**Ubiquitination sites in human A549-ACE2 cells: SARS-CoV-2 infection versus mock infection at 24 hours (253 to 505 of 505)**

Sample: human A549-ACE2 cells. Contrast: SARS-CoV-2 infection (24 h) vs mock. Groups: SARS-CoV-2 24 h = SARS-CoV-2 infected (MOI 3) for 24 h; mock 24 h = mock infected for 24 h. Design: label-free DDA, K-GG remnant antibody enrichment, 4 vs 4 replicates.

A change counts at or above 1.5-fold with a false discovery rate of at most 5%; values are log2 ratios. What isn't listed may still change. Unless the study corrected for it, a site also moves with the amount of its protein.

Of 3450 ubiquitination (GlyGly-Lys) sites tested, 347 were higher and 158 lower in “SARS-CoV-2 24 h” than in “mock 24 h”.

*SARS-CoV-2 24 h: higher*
gene	site	protein id	protein	log2 fold change	same direction in
UBA1	K68	P22314	Ubiquitin-like modifier-activating enzyme 1	+1.5	4/4
KRT7	K348	P08729	Keratin, type II cytoskeletal 7	+1.5	4/4
DSG2	K697	Q14126	Desmoglein-2	+1.5	2/2
RNF213	K1079	Q63HN8	E3 ubiquitin-protein ligase RNF213	+1.5	4/4
CDK1	K20	P06493	Cyclin-dependent kinase 1	+1.4	4/4
DNAJC5	K72	Q9H3Z4	DnaJ homolog subfamily C member 5	+1.4	4/4
SLC19A1	K479	P41440	Reduced folate transporter	+1.4	4/4
SLC7A5	K30	Q01650	Large neutral amino acids transporter small subunit 1	+1.4	4/4
RPL19	K153	P84098	Large ribosomal subunit protein eL19	+1.4	4/4
GJA1	K243	P17302	Gap junction alpha-1 protein	+1.4	4/4
RSL1D1	K318	O76021	Ribosomal L1 domain-containing protein 1	+1.4	3/3
STIP1	K530	P31948	Stress-induced-phosphoprotein 1	+1.4	4/4
CDK1	K274	P06493	Cyclin-dependent kinase 1	+1.4	4/4
RO60	K312	P10155	RNA-binding protein RO60	+1.4	3/3
CBX5	K32	P45973	Chromobox protein homolog 5	+1.4	2/2
MMGT1	K77	Q8N4V1	ER membrane protein complex subunit 5	+1.3	4/4
AP2M1	K224	Q96CW1	AP-2 complex subunit mu	+1.3	4/4
JAM3	K283	Q9BX67	Junctional adhesion molecule C	+1.3	4/4
KRT18	K160	P05784	Keratin, type I cytoskeletal 18	+1.3	4/4
SLC20A1	K286	Q8WUM9	Sodium-dependent phosphate transporter 1	+1.3	4/4
CA12	K343	O43570	Carbonic anhydrase 12	+1.3	4/4
TEX264	K160	Q9Y6I9	Testis-expressed protein 264	+1.3	4/4
DNAJC7	K128	Q99615	DnaJ homolog subfamily C member 7	+1.3	4/4
USP24	K656	Q9UPU5	Ubiquitin carboxyl-terminal hydrolase 24	+1.3	2/2
EEF2	K572	P13639	Elongation factor 2	+1.3	4/4
CTDNEP1	K101	O95476	CTD nuclear envelope phosphatase 1	+1.3	4/4
SLC39A3	K36	Q9BRY0	Zinc transporter ZIP3	+1.3	4/4
PLPP3	K15	O14495	Phospholipid phosphatase 3	+1.3	4/4
USP24	K648	Q9UPU5	Ubiquitin carboxyl-terminal hydrolase 24	+1.3	4/4
HSPA8	K3	P11142	Heat shock cognate 71 kDa protein	+1.2	4/4
PDCD6IP	K638	Q8WUM4	Programmed cell death 6-interacting protein	+1.2	3/3
DNAJA4/DNAJC5	K32	Q8WW22	DnaJ homolog subfamily A member 4	+1.2	4/4
RPN1	K553	P04843	Dolichyl-diphosphooligosaccharide--protein glycosyltransferase subunit 1	+1.2	4/4
ASNS	K244	P08243	Asparagine synthetase [glutamine-hydrolyzing]	+1.2	4/4
DNAJA1	K32	P31689	DnaJ homolog subfamily A member 1	+1.2	4/4
HSPB1	K198	P04792	Heat shock protein beta-1	+1.2	4/4
PRAF2	K159	O60831	PRA1 family protein 2	+1.2	2/2
HNRNPA0	K133	Q13151	Heterogeneous nuclear ribonucleoprotein A0	+1.2	4/4
RSL1D1	K109	O76021	Ribosomal L1 domain-containing protein 1	+1.2	4/4
CDK1	K139	P06493	Cyclin-dependent kinase 1	+1.2	4/4
SLC7A11	K30	Q9UPY5	Cystine/glutamate transporter	+1.2	4/4
PRPS2/PRPS1	K212	P11908	Ribose-phosphate pyrophosphokinase 2	+1.2	4/4
CTXN1	K69	P60606	Cortexin-1	+1.2	3/3
RPL10A	K130	P62906	Large ribosomal subunit protein uL1	+1.2	2/2
CDK1	K56	P06493	Cyclin-dependent kinase 1	+1.2	4/4
CPT1A	K180	P50416	Carnitine O-palmitoyltransferase 1, liver isoform	+1.1	4/4
PDCD6IP	K640	Q8WUM4	Programmed cell death 6-interacting protein	+1.1	4/4
HM13	K361	Q8TCT9	Signal peptide peptidase	+1.1	4/4
SNAP23	K49	O00161	Synaptosomal-associated protein 23	+1.1	4/4
DEGS1	K29	O15121	Sphingolipid delta(4)-desaturase DES1	+1.1	4/4
OPTN	K448	Q96CV9	Optineurin	+1.1	4/4
ZNF598	K238	Q86UK7	E3 ubiquitin-protein ligase ZNF598	+1.1	4/4
TRIM28	K340	Q13263	Transcription intermediary factor 1-beta	+1.1	3/3
LEO1	K486	Q8WVC0	RNA polymerase-associated protein LEO1	+1.1	4/4
HSP90AA1/HSP90AB1/HSP90AA2P/…	K185	P07900	Heat shock protein HSP 90-alpha	+1.1	3/3
PGD	K59	P52209	6-phosphogluconate dehydrogenase, decarboxylating	+1.1	4/4
DHRS7	K101	Q9Y394	Dehydrogenase/reductase SDR family member 7	+1.1	4/4
HSPA8/HSPA2	K108	P11142	Heat shock cognate 71 kDa protein	+1.1	3/3
ANXA7	K430	P20073	Annexin A7	+1.1	3/3
TBCE	K60	Q15813	Tubulin-specific chaperone E	+1.1	4/4
ARL6IP1	K114	Q15041	ADP-ribosylation factor-like protein 6-interacting protein 1	+1.1	3/3
ZNF598	K263	Q86UK7	E3 ubiquitin-protein ligase ZNF598	+1.1	3/3
ENO1	K71	P06733	Alpha-enolase	+1.1	4/4
SLC16A1	K473	P53985	Monocarboxylate transporter 1	+1.1	4/4
TKT	K319	P29401	Transketolase	+1.1	4/4
ARL6IP5	K158	O75915	PRA1 family protein 3	+1.1	4/4
FAF2	K367	Q96CS3	FAS-associated factor 2	+1.0	4/4
HSPA4	K329	P34932	Heat shock 70 kDa protein 4	+1.0	4/4
SLC3A2	K166	P08195	Amino acid transporter heavy chain SLC3A2	+1.0	4/4
RPS3	K202	P23396	Small ribosomal subunit protein uS3	+1.0	4/4
UBE2L5/UBE2L3	K73	A0A1B0GUS4	Ubiquitin-conjugating enzyme E2 L5	+1.0	4/4
USP24	K421	Q9UPU5	Ubiquitin carboxyl-terminal hydrolase 24	+1.0	4/4
STIP1	K169	P31948	Stress-induced-phosphoprotein 1	+1.0	3/3
HSPA1A	K108	P0DMV8	Heat shock 70 kDa protein 1A	+1.0	4/4
KRT8	K347	P05787	Keratin, type II cytoskeletal 8	+1.0	4/4
NUP93	K370	Q8N1F7	Nuclear pore complex protein Nup93	+1.0	4/4
PCNA	K164	P12004	Proliferating cell nuclear antigen	+1.0	4/4
USP7	K934	Q93009	Ubiquitin carboxyl-terminal hydrolase 7	+1.0	4/4
TMX1	K233	Q9H3N1	Thioredoxin-related transmembrane protein 1	+1.0	4/4
PTBP1	K137	P26599	Polypyrimidine tract-binding protein 1	+1.0	4/4
CLPTM1L	K530	Q96KA5	Lipid scramblase CLPTM1L	+1.0	4/4
ZMPSTE24	K233	O75844	CAAX prenyl protease 1 homolog	+1.0	3/3
ABCD3	K260	P28288	ATP-binding cassette sub-family D member 3	+1.0	4/4
SLC7A2	K461	P52569	Cationic amino acid transporter 2	+1.0	4/4
RAB39B	K140	Q96DA2	Ras-related protein Rab-39B	+1.0	3/3
TMEM230	K16	Q96A57	Transmembrane protein 230	+1.0	4/4
SLC4A2	K653	P04920	Anion exchange protein 2	+1.0	4/4
RSL1D1	K380	O76021	Ribosomal L1 domain-containing protein 1	+1.0	4/4
DDX27	K603	Q96GQ7	Probable ATP-dependent RNA helicase DDX27	+1.0	4/4
GABARAP/GABARAPL1	K24	O95166	Gamma-aminobutyric acid receptor-associated protein	+1.0	3/3
MATR3	K836	P43243	Matrin-3	+1.0	3/3
KRT7	K326	P08729	Keratin, type II cytoskeletal 7	+1.0	4/4
DNAJC7	K390	Q99615	DnaJ homolog subfamily C member 7	+1.0	4/4
CA12	K347	O43570	Carbonic anhydrase 12	+1.0	4/4
S100A11	K55	P31949	Protein S100-A11	+0.9	4/4
MFSD1	K255	Q9H3U5	Lysosomal dipeptide transporter MFSD1	+0.9	3/3
HMOX2	K214	P30519	Heme oxygenase 2	+0.9	4/4
KRT8	K117	P05787	Keratin, type II cytoskeletal 8	+0.9	4/4
HSPA8	K71	P11142	Heat shock cognate 71 kDa protein	+0.9	4/4
NONO	K279	Q15233	Non-POU domain-containing octamer-binding protein	+0.9	4/4
KIDINS220	K891	Q9ULH0	Kinase D-interacting substrate of 220 kDa	+0.9	4/4
PCBP1	K314	Q15365	Poly(rC)-binding protein 1	+0.9	4/4
UCHL1	K4	P09936	Ubiquitin carboxyl-terminal hydrolase isozyme L1	+0.9	4/4
ST13	K353	P50502	Hsc70-interacting protein	+0.9	4/4
HSPA1A/HSPA6	K319	P0DMV8	Heat shock 70 kDa protein 1A	+0.9	4/4
RPS8	K128	P62241	Small ribosomal subunit protein eS8	+0.9	4/4
SSB	K328	P05455	Lupus La protein	+0.9	4/4
SLC1A3	K520	P43003	Excitatory amino acid transporter 1	+0.9	4/4
PTPRF	K1295	P10586	Receptor-type tyrosine-protein phosphatase F	+0.9	4/4
VIM	K104	P08670	Vimentin	+0.9	4/4
VIM	K373	P08670	Vimentin	+0.9	4/4
DSTN	K78	P60981	Destrin	+0.9	4/4
NONO	K198	Q15233	Non-POU domain-containing octamer-binding protein	+0.9	4/4
ABCC1	K280	P33527	Multidrug resistance-associated protein 1	+0.9	3/3
MFSD1	K460	Q9H3U5	Lysosomal dipeptide transporter MFSD1	+0.8	4/4
HMOX2	K259	P30519	Heme oxygenase 2	+0.8	4/4
TMEM30A	K24	Q9NV96	Cell cycle control protein 50A	+0.8	4/4
TRAM1	K335	Q15629	Translocating chain-associated membrane protein 1	+0.8	4/4
PRPF31	K76	Q8WWY3	U4/U6 small nuclear ribonucleoprotein Prp31	+0.8	4/4
ANXA2	K227	P07355	Annexin A2	+0.8	3/3
CCDC47	K351	Q96A33	PAT complex subunit CCDC47	+0.8	4/4
ENO1	K420	P06733	Alpha-enolase	+0.8	4/4
KRT18	K426	P05783	Keratin, type I cytoskeletal 18	+0.8	4/4
LDHA	K318	P00338	L-lactate dehydrogenase A chain	+0.8	4/4
HSPB1	K123	P04792	Heat shock protein beta-1	+0.8	4/4
PNN	K137	Q9H307	Pinin	+0.8	4/4
ARHGDIA	K52	P52565	Rho GDP-dissociation inhibitor 1	+0.8	4/4
UBA1	K593	P22314	Ubiquitin-like modifier-activating enzyme 1	+0.8	4/4
UBA1	K185	P22314	Ubiquitin-like modifier-activating enzyme 1	+0.7	4/4
CAPRIN1	K74	Q14444	Caprin-1	+0.7	4/4
UBE2L3	K131	P68036	Ubiquitin-conjugating enzyme E2 L3	+0.7	4/4
HSP90AA1/HSP90AB1/HSP90AA2P/…	K283	P07900	Heat shock protein HSP 90-alpha	+0.7	4/4
BASP1	K52	P80723	Brain acid soluble protein 1	+0.7	4/4
EIF4A1	K309	P60842	Eukaryotic initiation factor 4A-I	+0.7	4/4
CCT5	K378	P48643	T-complex protein 1 subunit epsilon	+0.7	4/4
UBA6	K521	A0AVT1	Ubiquitin-like modifier-activating enzyme 6	+0.7	4/4
TKT	K102	P29401	Transketolase	+0.7	4/4
UBE2Z	K260	Q9H832	Ubiquitin-conjugating enzyme E2 Z	+0.7	4/4
PHKA1	K683	P46020	Phosphorylase b kinase regulatory subunit alpha, skeletal muscle isoform	+0.7	3/3
UBE3A	K824	Q05086	Ubiquitin-protein ligase E3A	+0.7	4/4
EIF4A1	K369	P60842	Eukaryotic initiation factor 4A-I	+0.7	4/4
ANXA11	K315	P50995	Annexin A11	+0.7	4/4
RPS2	K65	P15880	Small ribosomal subunit protein uS5	+0.7	4/4
PARP1	K209	P09874	Poly [ADP-ribose] polymerase 1	+0.7	4/4
HERC2	K3469	O95714	E3 ubiquitin-protein ligase HERC2	+0.7	4/4
EEF1G	K212	P26641	Elongation factor 1-gamma	+0.7	4/4
MFAP3	K198	P55082	Microfibril-associated glycoprotein 3	+0.6	4/4
SNX2	K116	O60749	Sorting nexin-2	+0.6	4/4
SURF6	K294	O75683	Surfeit locus protein 6	+0.6	4/4

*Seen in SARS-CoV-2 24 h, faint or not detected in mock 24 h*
symbol	site	accession	protein	organism	replicates detected
GPRC5A	K285	Q8NFJ5	Retinoic acid-induced protein 3	Homo sapiens	4/4
ATP2B1/ATP2B2/ATP2B3	K747	P20020	Plasma membrane calcium-transporting ATPase 1	Homo sapiens	4/4
TMEM87A	K496	Q8NBN3	Transmembrane protein 87A	Homo sapiens	4/4
CDK1	K238	P06493	Cyclin-dependent kinase 1	Homo sapiens	4/4
S	K1255	P0DTC2	Spike glycoprotein	Severe acute respiratory syndrome coronavirus 2	4/4
TRAF2	K27	Q12933	TNF receptor-associated factor 2	Homo sapiens	4/4
NSUN2	K650	Q08J23	RNA cytosine C(5)-methyltransferase NSUN2	Homo sapiens	4/4
SLC5A3	K290	P53794	Sodium/myo-inositol cotransporter	Homo sapiens	4/4
KRT7	K296	P08729	Keratin, type II cytoskeletal 7	Homo sapiens	4/4
CLDN1	K115	O95832	Claudin-1	Homo sapiens	4/4
GABARAPL2	K82	P60520	Gamma-aminobutyric acid receptor-associated protein-like 2	Homo sapiens	4/4
CDK1	K24	P06493	Cyclin-dependent kinase 1	Homo sapiens	4/4
S	K1086	P0DTC2	Spike glycoprotein	Severe acute respiratory syndrome coronavirus 2	4/4
3a	K21	P0DTC3	ORF3a protein	Severe acute respiratory syndrome coronavirus 2	4/4
ALDH1A1	K412	P00352	Aldehyde dehydrogenase 1A1	Homo sapiens	4/4
OCLN	K276	Q16625	Occludin	Homo sapiens	4/4
CCDC47	K189	Q96A33	PAT complex subunit CCDC47	Homo sapiens	4/4
TRAPPC3	K46	O43617	Trafficking protein particle complex subunit 3	Homo sapiens	4/4
CANX	K401	P27824	Calnexin	Homo sapiens	4/4
POLR2B	K934	P30876	DNA-directed RNA polymerase II subunit RPB2	Homo sapiens	4/4
TNIP1	K389	Q15025	TNFAIP3-interacting protein 1	Homo sapiens	4/4
NSUN2	K640	Q08J23	RNA cytosine C(5)-methyltransferase NSUN2	Homo sapiens	4/4
SLC35C1	K359	Q96A29	GDP-fucose transporter 1	Homo sapiens	4/4
KIAA0319L	K982	Q8IZA0	Dyslexia-associated protein KIAA0319-like protein	Homo sapiens	4/4
SLC3A2	K122	P08195	Amino acid transporter heavy chain SLC3A2	Homo sapiens	4/4
VCL	K802	P18206	Vinculin	Homo sapiens	4/4
PKMYT1	K163	Q99640	Membrane-associated tyrosine- and threonine-specific cdc2-inhibitory kinase	Homo sapiens	4/4
UBQLN4	K46	Q9NRR5	Ubiquilin-4	Homo sapiens	4/4
FAF1	K637	Q9UNN5	FAS-associated factor 1	Homo sapiens	4/4
TELO2	K392	Q9Y4R8	Telomere length regulation protein TEL2 homolog	Homo sapiens	4/4

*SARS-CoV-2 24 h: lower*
gene	site	protein id	name	log2 fold change	same direction in
YAP1	K321	P46937	Transcriptional coactivator YAP1	-1.1	3/3
RPL13	K200	P26373	Large ribosomal subunit protein eL13	-1.1	3/3
VPS26A	K242	O75436	Vacuolar protein sorting-associated protein 26A	-1.1	4/4
CALCOCO2	K395	Q13137	Calcium-binding and coiled-coil domain-containing protein 2	-1.1	2/2
ZMAT2	K8	Q96NC0	Zinc finger matrin-type protein 2	-1.1	3/3
RPL35	K35	P42766	Large ribosomal subunit protein uL29	-1.0	2/2
QRICH1	K246	Q2TAL8	Transcriptional regulator QRICH1	-1.0	2/2
CUEDC2	K256	Q9H467	CUE domain-containing protein 2	-1.0	4/4
ZFAND6	K204	Q6FIF0	AN1-type zinc finger protein 6	-1.0	3/3
RNF220	K451	Q5VTB9	E3 ubiquitin-protein ligase RNF220	-1.0	3/3
MZT1	K75	Q08AG7	Mitotic-spindle organizing protein 1	-1.0	4/4
CTNND1	K517	O60716	Catenin delta-1	-1.0	4/4
SSU72	K28	Q9NP77	RNA polymerase II subunit A C-terminal domain phosphatase SSU72	-1.0	4/4
SMPD4	K453	Q9NXE4	Sphingomyelin phosphodiesterase 4	-1.0	3/3
RNF167	K223	Q9H6Y7	E3 ubiquitin-protein ligase RNF167	-1.0	4/4
ERH	K41	P84090	Enhancer of rudimentary homolog	-1.0	3/3
ZWINT	K141	O95229	Outer kinetochore KNL1 complex subunit ZWINT	-1.0	4/4
MORF4L1	K143	Q9UBU8	Mortality factor 4-like protein 1	-1.0	3/3
EIF3I	K264	Q13347	Eukaryotic translation initiation factor 3 subunit I	-1.0	4/4
XRCC6	K461	P12956	X-ray repair cross-complementing protein 6	-1.0	3/3
SPC25	K122	Q9HBM1	Kinetochore protein Spc25	-1.0	3/3
SRP9	K61	P49458	Signal recognition particle 9 kDa protein	-1.0	3/3
ACTR2	K118	P61160	Actin-related protein 2	-0.9	4/4
RCCD1	K271	A6NED2	RCC1 domain-containing protein 1	-0.9	4/4
MIB1	K749	Q86YT6	E3 ubiquitin-protein ligase MIB1	-0.9	3/3
CFAP36	K277	Q96G28	Cilia- and flagella-associated protein 36	-0.9	3/3
YBX1	K304	P67809	Y-box-binding protein 1	-0.9	4/4
RPL29	K33	P47914	Large ribosomal subunit protein eL29	-0.9	4/4
COPZ1	K39	P61923	Coatomer subunit zeta-1	-0.9	4/4
TRIM44	K314	Q96DX7	Tripartite motif-containing protein 44	-0.9	4/4
MIB1	K222	Q86YT6	E3 ubiquitin-protein ligase MIB1	-0.9	2/2
NDUFB6	K24	O95139	NADH dehydrogenase [ubiquinone] 1 beta subcomplex subunit 6	-0.9	3/3
ZWINT	K93	O95229	Outer kinetochore KNL1 complex subunit ZWINT	-0.9	2/2
NONO	K5	Q15233	Non-POU domain-containing octamer-binding protein	-0.9	4/4
PSMA4	K176	P25789	Proteasome subunit alpha type-4	-0.9	4/4
UBE2A	K75	P49459	Ubiquitin-conjugating enzyme E2 A	-0.9	4/4
TUBA1B/TUBA1A/TUBA1C	K336	P68363	Tubulin alpha-1B chain	-0.9	3/3
ABHD3	K288	Q8WU67	Phospholipase ABHD3	-0.9	4/4
CCDC138	K230	Q96M89	Coiled-coil domain-containing protein 138	-0.9	3/3
DZIP3	K824	Q86Y13	E3 ubiquitin-protein ligase DZIP3	-0.9	4/4
RTL8C/RTL8B	K102	A6ZKI3	Retrotransposon Gag-like protein 8C	-0.9	4/4
USP9X	K112	Q93008	Ubiquitin carboxyl-terminal hydrolase 9X	-0.9	3/3
MTA2	K152	O94776	Metastasis-associated protein MTA2	-0.9	4/4
TCAF1	K434	Q9Y4C2	TRPM8 channel-associated factor 1	-0.9	2/2
TERF2IP	K251	Q9NYB0	Telomeric repeat-binding factor 2-interacting protein 1	-0.9	3/3
PSMA4	K231	P25789	Proteasome subunit alpha type-4	-0.9	3/3
NUDT5	K210	Q9UKK9	ADP-sugar pyrophosphatase	-0.9	4/4
MORF4L1	K111	Q9UBU8	Mortality factor 4-like protein 1	-0.8	4/4
NAA50	K155	Q9GZZ1	N-alpha-acetyltransferase 50	-0.8	4/4
WRNIP1	K508	Q96S55	ATPase WRNIP1	-0.8	3/3
RPS4X	K62	P62701	Small ribosomal subunit protein eS4, X isoform	-0.8	3/3
HUWE1	K3997	Q7Z6Z7	E3 ubiquitin-protein ligase HUWE1	-0.8	4/4
VCP	K668	P55072	Transitional endoplasmic reticulum ATPase	-0.8	4/4
SMC1A	K561	Q14683	Structural maintenance of chromosomes protein 1A	-0.8	4/4
SEPTIN2	K74	Q15019	Septin-2	-0.8	3/3
RABGGTB	K124	P53611	Geranylgeranyl transferase type-2 subunit beta	-0.8	4/4
AIMP1	K9	Q12904	Aminoacyl tRNA synthase complex-interacting multifunctional protein 1	-0.8	4/4
RPS20	K4	P60866	Small ribosomal subunit protein uS10	-0.8	4/4
INTS7	K867	Q9NVH2	Integrator complex subunit 7	-0.8	4/4
PSMG3	K110	Q9BT73	Proteasome assembly chaperone 3	-0.8	3/3
EPS15L1	K829	Q9UBC2	Epidermal growth factor receptor substrate 15-like 1	-0.8	4/4
ARPC3	K171	O15145	Actin-related protein 2/3 complex subunit 3	-0.8	4/4
RPS4X	K53	P62701	Small ribosomal subunit protein eS4, X isoform	-0.7	4/4
LAMTOR5	K88	O43504	Ragulator complex protein LAMTOR5	-0.7	3/3
ATP1A1	K468	P05023	Sodium/potassium-transporting ATPase subunit alpha-1	-0.7	3/3
EPS15L1	K679	Q9UBC2	Epidermal growth factor receptor substrate 15-like 1	-0.7	4/4
UIMC1	K31	Q96RL1	BRCA1-A complex subunit RAP80	-0.7	3/3
IGF2BP3	K450	O00425	Insulin-like growth factor 2 mRNA-binding protein 3	-0.7	3/3
INTS7	K37	Q9NVH2	Integrator complex subunit 7	-0.7	4/4
KRAS	K128	P01116	GTPase KRas	-0.7	4/4
RPL29	K73	P47914	Large ribosomal subunit protein eL29	-0.7	4/4
OTUD5	K219	Q96G74	OTU domain-containing protein 5	-0.7	4/4
POLR2F	K59	P61218	DNA-directed RNA polymerases I, II, and III subunit RPABC2	-0.7	4/4
CKS1B	K4	P61024	Cyclin-dependent kinases regulatory subunit 1	-0.7	4/4